Title: ypeA – Acetyltransferase YpeA in Escherichia coli [P76539]

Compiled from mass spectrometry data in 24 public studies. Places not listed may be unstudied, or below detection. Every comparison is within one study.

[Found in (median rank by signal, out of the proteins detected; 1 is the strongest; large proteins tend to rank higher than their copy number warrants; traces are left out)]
cultured cells (Escherichia coli with Escherichia phage hildybeyeler) [#1400 of 2400 (1 study)]
cultured cells (Escherichia coli with Escherichia virus T7) [#1500 of 2700 (1 study)]
biofilm [#1500 of 2500 (1 study)]
cultured cells [#1400 of 2100 (15 studies, middle half 1200 to 1500)]

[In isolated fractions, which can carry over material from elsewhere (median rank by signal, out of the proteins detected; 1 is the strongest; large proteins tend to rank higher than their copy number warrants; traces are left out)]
cultured cells, protein aggregates [#350 of 2400 (1 study)]

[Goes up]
periplasmic hGH production (DsbA signal peptide) vs empty vector — Escherichia coli W3110 Δrha cells carrying a rhamnose-inducible expression vector, grown in LB — 1.7-fold (n=3)
periplasmic hGH production (OmpA signal peptide) vs empty vector — Escherichia coli W3110 Δrha cells carrying a rhamnose-inducible expression vector, grown in LB — 1.6-fold (n=3)
K4M* strain vs K4e parental strain — engineered formatotrophic Escherichia coli K4 strains — 2.5-fold (n=3)
evolved K4Me2 vs K4e parental strain — engineered formatotrophic Escherichia coli K4 strains — 2.6-fold (n=3)

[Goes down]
editing-deficient IleRS vs wild-type IleRS, both with clpB deletion and norvaline added — Escherichia coli K-12 cells — 1.5-fold (n=4)
periplasmic hGH production (Hbp signal peptide) vs empty vector — Escherichia coli W3110 Δrha cells carrying a rhamnose-inducible expression vector, grown in LB — quantified only in empty vector (n=3)
90 min outgrowth vs stationary phase (0 min) — Escherichia coli K-12 cells growing in LB — 4.4-fold (n=2)
sdsR deletion vs wild type — Escherichia coli K-12 MG1655 cells grown in Gutnick minimal medium and nitrogen-starved for 24 h — 1.8-fold (n=3)

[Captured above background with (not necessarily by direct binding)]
Resc4 pull-down vs column without bait — soluble lysate of Escherichia coli on Ni-NTA columns — quantified only in Resc4 bait (n=2)